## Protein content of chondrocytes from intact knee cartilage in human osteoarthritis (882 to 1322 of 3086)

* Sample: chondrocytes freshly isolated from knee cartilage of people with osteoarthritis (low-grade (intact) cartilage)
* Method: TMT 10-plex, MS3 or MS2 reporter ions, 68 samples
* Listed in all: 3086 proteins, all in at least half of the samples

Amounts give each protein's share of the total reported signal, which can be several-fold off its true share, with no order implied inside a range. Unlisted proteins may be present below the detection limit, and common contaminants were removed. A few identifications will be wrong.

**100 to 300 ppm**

* AAMDC
* ABI1
* ACAT2
* ACSL4
* ACTBL2
* ACY1
* ADAR
* AHSA1
* AIFM1
* AIMP2
* AIP
* ALAD
* ALDH18A1
* ALDH1A3
* ANGPTL2
* AP1B1
* AP1G1
* AP1M1
* API5
* ARF3
* ARHGEF1
* ARL3
* ARL6IP5
* ARPC1A
* ASAP2
* ASL
* ATL3
* ATP5F1D
* ATP5PO
* ATP6V1E1
* BANF1
* BIN1
* BPGM
* BPNT1
* BTF3
* BUB3
* C11orf54
* C11orf96
* CAB39L
* CACYBP
* CALD1
* CALM1
* CAMK1D
* CARHSP1
* CCDC47
* CCDC93
* CDA
* CDC5L
* CDV3
* CFH
* CHI3L1
* CHID1
* CHMP5
* CKAP5
* CLIC6
* CMBL
* CNPY2
* COBLL1
* COL3A1
* COLGALT1
* COMT
* COPE
* COPS2
* COPS5
* COPS6
* COPS7A
* COPS8
* COPZ2
* CORO1B
* CPNE1
* CPSF6
* CRK
* CRKL
* CRTAP
* CS
* CSNK2A1
* CSTB
* CTBP1
* CTNNA1
* CTNND1
* CTSZ
* CUL5
* CYB5R1
* DAB2
* DBI
* DCTN3
* DCXR
* DDX19B
* DDX3X
* DECR1
* DIAPH1
* DKC1
* DLAT
* DLD
* DLST
* DNAJA2
* DNAJB1
* DNM1
* DNM2
* DPP3
* DPP4
* DPP7
* DUT
* DYNC1I2
* DYNC1LI1
* DYNLL2
* EDF1
* EHD1
* EIF1AX
* EIF1B
* EIF2A
* EIF2AK2
* EIF3D
* EIF3G
* EIF3J
* EIF3K
* EIF3L
* EIF4A3
* EIF4B
* EIF4G2
* ELOB
* EMD
* EML3
* EPB41L1
* EPN1
* ERO1A
* ESYT2
* ETF1
* FABP3
* FAH
* FAM120A
* FAM98A
* FARP1
* FARSA
* FBL
* FGFBP2
* FIS1
* FKBP11
* FKBP1A
* FKBP4
* FKBP5
* FUBP3
* GALNT2
* GCN1
* GFPT2
* GFUS
* GLRX3
* GMFB
* GNAI2
* GNB2
* GNL1
* GNPDA2
* GOLGA2
* GOLM1
* GOLPH3
* GOT1
* GPS1
* GRB2
* GSPT1
* GSS
* GSTT1
* GTF2I
* H1-1
* H1-5
* H2AC21
* H6PD
* HADH
* HGS
* HHIPL2
* HIBADH
* HMGB2
* HMGCL
* HNMT
* HNRNPAB
* HNRNPF
* HSD17B12
* HSPB6
* HYI
* IAH1
* IARS1
* IARS2
* INHBA
* ITGA5
* ITIH6
* KANK2
* KCTD12
* KTN1
* LANCL1
* LHPP
* LMAN2
* LMCD1
* LRPPRC
* LYPLA1
* MAMDC2
* MAP2K6
* MAPK1
* MAPK3
* MAPRE2
* MAT2B
* MBNL1
* METAP2
* MIF
* MOGS
* MPST
* MSI2
* MYL12B
* MYOF
* NAE1
* NAP1L4
* NASP
* NAXD
* NAXE
* NCKAP1
* NCLN
* NDRG2
* NFIC
* NFKB1
* NFKB2
* NHLRC2
* NIBAN1
* NIF3L1
* NIT1
* NOL3
* NOMO2
* NOP56
* NT5C
* NUP93
* NUTF2
* OPA1
* OSBP
* P3H2
* PABPC4
* PABPN1
* PACSIN3
* PAFAH1B1
* PAK2
* PBDC1
* PCNA
* PCYT1A
* PDCD5
* PDHA1
* PDHB
* PEPD
* PFDN2
* PFDN6
* PFN2
* PGRMC2
* PHPT1
* PHYHD1
* PITHD1
* PITPNA
* PLPBP
* PMVK
* PNPO
* POFUT1
* POFUT2
* PPFIBP1
* PPIL1
* PPM1F
* PPP3R1
* PPT1
* PRKRA
* PRPF6
* PRPS1
* PRPSAP2
* PSMB2
* PSMB3
* PSMD6
* PSPC1
* PSTPIP1
* PTGES3
* PTPA
* PTPN11
* PUF60
* QARS1
* QDPR
* QNG1
* RAB11B
* RAB1A
* RAE1
* RANGAP1
* RAP1A
* RBBP4
* RBM12
* RBM8A
* REEP5
* RGN
* RNASE4
* RPA2
* RPL15
* RPL27A
* RPL29
* RPL35
* RPL37
* RPRD1B
* RPS21
* RPS24
* RTN4
* S100A11
* S100B
* SARNP
* SCP2
* SCPEP1
* SCRN1
* SCRN2
* SDCBP
* SDHB
* SEC24C
* SEPTIN10
* SETD7
* SF1
* SF3A3
* SFXN3
* SGTA
* SH3GLB1
* SH3KBP1
* SLC25A3
* SLC25A5
* SLPI
* SMARCC2
* SNRPA
* SNRPB
* SNRPD3
* SNU13
* SNX3
* SNX6
* SOD3
* SPART
* SPTA1
* SQOR
* SRP54
* SRP68
* SRPRA
* SRSF9
* SSBP1
* STAT1
* STAT3
* STOML2
* STXBP3
* SUCLA2
* SUMF2
* SUMO3
* SUN2
* SVIL
* SYNPO
* TAGLN
* TARDBP
* TES
* TFAM
* THYN1
* TMED2
* TMED4
* TMEM43
* TNXB
* TOLLIP
* TPM3
* TSG101
* TUBB2A
* TUBB2B
* TWF2
* TXNDC12
* TXNRD1
* UBA3
* UBE2I
* UBE2K
* UCHL5
* UFD1
* UQCRB
* USP7
* VAPA
* VASP
* VPS29
* VTA1
* VWA5A
* WASF2
* YBX1

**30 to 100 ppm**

* ACOT9
* AGK
* AHCYL1
* ALDH16A1
* ANP32A
* ARHGEF2
* ATXN2L
* BCL2L13
* BPNT2
* CCDC124
* CCDC22
* CHMP1B
* CNBP
* CNP
* CP
* CUL3
* DCPS
* DDX21
* DYNC1LI2
* ECRG4
* EHD4
* FMOD
* GLTP
* GRPEL1
* HBS1L
* IVD
* JPT2
* LMNB1
* LZIC
* MPI
* NMT1
* NOVA2
* NT5DC1
* OCIAD1
* OXCT1
* PDCD6
* PFDN1
* PRPF8
* PTER
* PTPN23
* PTRHD1
* PURB
* RAB11FIP5
* RBMS1
* RDX
* RELA
* RPL36
* RPL36A
* RPS28
* RPS6KA3
* SEPTIN6
* SF3B6
* SKIC8
* SNX12
* SORBS1
* SOX5
* STAM
* TCEAL3
* TMT1A
* TRIM47
* UBE2V2
* UCHL3
* VDAC3
* WDR77
* YBX3